## Rattus norvegicus Anxa3 Annexin A3

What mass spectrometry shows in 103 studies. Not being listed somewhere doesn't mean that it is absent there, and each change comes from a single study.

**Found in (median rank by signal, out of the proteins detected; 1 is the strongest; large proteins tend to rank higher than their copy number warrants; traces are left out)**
spleen [#27 of 2600 (1 study)]
lung [#70 of 5100 (3 studies, 41 to 90)]
thymus [#140 of 3800 (1 study)]
cerebellar white matter [#230 of 4900 (1 study)]
glomerulus [#260 of 6200 (1 study)]
right atrium [#310 of 5700 (1 study)]
cerebral cortex [#260 of 3900 (1 study)]
left atrium [#320 of 5600 (1 study)]
NR8383 macrophages [#160 of 1300 (1 study)]
trigeminal ganglion [#310 of 4800 (1 study)]
left ventricle [#380 of 5400 (1 study)]
cerebellum molecular layer [#410 of 5100 (1 study)]
tendon [#84 of 220 (1 study)]
spinal cord [#460 of 5500 (4 studies, 350 to 1700)]
astrocytes [#380 of 3700 (1 study)]
medial prefrontal cortex [#440 of 4500 (1 study)]
cardiac fibroblasts [#340 of 2800 (1 study)]
right ventricle [#400 of 3200 (2 studies, 390 to 420)]
neurointermediate lobe of pituitary [#640 of 7400 (2 studies, 630 to 640)]
visual cortex [#350 of 1900 (1 study)]
heart ventricle [#380 of 2100 (1 study)]
Sertoli cells [#550 of 4400 (1 study)]
liver microtissues [#250 of 880 (1 study)]
heart [#390 of 2100 (13 studies, middle half 350 to 450)]
cochlea [#390 of 2000 (1 study)]
NR8383 cells [#530 of 3700 (2 studies, 190 to 870)]
lateral septum [#560 of 3800 (1 study)]
medial amygdala [#640 of 4500 (1 study)]
submandibular gland [#660 of 4700 (1 study)]
heart left ventricle [#570 of 3300 (4 studies, 310 to 1000)]
frontal cortex [#770 of 5800 (2 studies, 680 to 860)]
liver [#570 of 3000 (14 studies, middle half 510 to 600)]
R28 cells [#710 of 4200 (1 study)]
skeletal muscle [#560 of 2600 (2 studies, 460 to 650)]
muscle [#420 of 1400 (1 study)]
nucleus accumbens [#850 of 5900 (2 studies, 480 to 1200)]
primitive heart tube [#950 of 7100 (1 study)]
hippocampus [#740 of 4200 (10 studies, middle half 510 to 900)]
C6 cells [#420 of 1300 (1 study)]
brain [#680 of 3200 (9 studies, middle half 600 to 760)]
kidney tubules [#930 of 5900 (1 study)]
cardiomyocytes [#810 of 4000 (3 studies, 660 to 1200)]
neocortex [#740 of 3300 (1 study)]
bronchoalveolar lavage fluid [#300 of 470 (1 study)]
spinal dorsal horn [#570 of 1700 (1 study)]
kidney [#870 of 4000 (6 studies, 650 to 1300)]
urine [#710 of 1900 (1 study)]
oligodendrocyte precursor cells [#1100 of 3400 (1 study)]
skin [#510 of 780 (1 study)]
ependymal cells [#650 of 1100 (1 study)]
ovary [#950 of 2400 (1 study)]
colon [#850 of 1800 (1 study)]
plantaris muscle [#670 of 1100 (1 study)]
prostate [#1200 of 3900 (1 study)]
bone marrow mesenchymal stromal cells [#1700 of 7300 (1 study)]
cardiomyocyte-neuron co-culture [#1200 of 2500 (1 study)]
testis [#1500 of 3000 (4 studies, 1300 to 1800)]
heart primordium [#2300 of 7200 (1 study)]
atrial cardiomyocytes [#1900 of 4400 (1 study)]

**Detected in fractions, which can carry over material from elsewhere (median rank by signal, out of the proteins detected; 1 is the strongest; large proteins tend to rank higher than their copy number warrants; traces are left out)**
spleen, extracellular matrix extract [#110 of 480 (1 study)]
striatum, membranes [#410 of 2400 (1 study)]
right ventricle, mitochondria [#430 of 2500 (1 study)]
prefrontal cortex, synaptosomes [#430 of 1800 (1 study)]
frontal cortex, synaptosomes [#840 of 6700 (1 study)]
hippocampus, synaptoneurosomes [#680 of 3800 (1 study)]
hippocampus, synaptosomes [#530 of 2100 (1 study)]
liver, microsomes [#1100 of 5400 (1 study)]

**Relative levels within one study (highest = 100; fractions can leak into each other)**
spleen 100, lung 73, heart 19, liver 14, down to testis 2
lung 100, skeletal muscle 18, kidney 11, testis 3
liver 100, brain 72, kidney 58, testis 28
microvascular fragment spheroids 100, angiotumoroids 18

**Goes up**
hypoxia-ischemia with placebo vs sham surgery, in right brain hemisphere of postnatal day 7 Wistar rat pups: 2.7x (n=12)
MCAO with 7 days reperfusion vs sham, in right cerebral cortex of adult rats: 2x (n=4)
MCAO with 14 days reperfusion vs sham, in right cerebral cortex of adult rats: 2.3x (n=4)
NHE6 knockout vs wild type, in hippocampus of young (1.5-month-old) male rats: 2x (n=7)
NHE6 knockout vs wild type, in hippocampus of 8.5-month-old male rats: 2.3x (n=7)
Tbx18 transduction vs GFP transduction, in neonatal rat ventricular myocytes in culture: 2.5x (n=5)
iE-DAP (24 h) vs untreated, in rat alveolar macrophage NR8383 cells: 2.1x (n=4)

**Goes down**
angiotumoroid (tumor cells plus microvascular fragments) vs microvascular fragment spheroid, in angiotumoroids of primary rat breast tumor cells co-cultured with adipose-derived microvascular fragments in low-attachment culture vs spheroids of rat adipose-derived microvascular fragments grown in low-attachment culture: 5.4x (n=4)
bile acid diet (1% w/w, 10 days) vs control diet, in colonic epithelial cells isolated from male Wistar Munich rats: 2x (n=5)
6 days of differentiation vs undifferentiated, in primary oligodendrocyte precursor cells from neonatal rat cortex, differentiated in culture: 2.2x (n=2)

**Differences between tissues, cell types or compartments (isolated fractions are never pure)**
synaptic vesicle fraction vs synaptosome fraction, in Rattus norvegicus brain: 1.7x lower (n=3)
cardiac fibroblasts vs cardiomyocytes, in Rattus norvegicus: 2.8x higher (n=3)
defect callus with scaffold vs contralateral bone, non-diabetic rats, 21 days, in femoral bone tissue of rats: 1.8x lower (n=4)
defect callus with scaffold vs contralateral bone, diabetic rats, 21 days, in femoral bone tissue of rats: 1.8x lower (n=4)
kidney vs lung, in Rattus norvegicus: 11x lower (n=8, technical repeats)
kidney vs liver, in Rattus norvegicus: 1.6x lower (n=3)
tubules vs glomeruli, after ex vivo perifusion, in Rattus norvegicus: 5.5x lower (n=3)
lung vs kidney, in Rattus norvegicus: 8.4x higher (n=4)
skeletal muscle vs heart, in Rattus norvegicus: 2.6x lower (n=8, technical repeats)
leg muscle vs kidney, in Rattus norvegicus: 1.7x higher (n=4)
testis vs liver, both fresh frozen, in Rattus norvegicus: 8.2x lower (n=4)
testis vs kidney, in Rattus norvegicus: 3.3x lower (n=4)
testis vs liver, in Rattus norvegicus: 2.9x lower (n=3)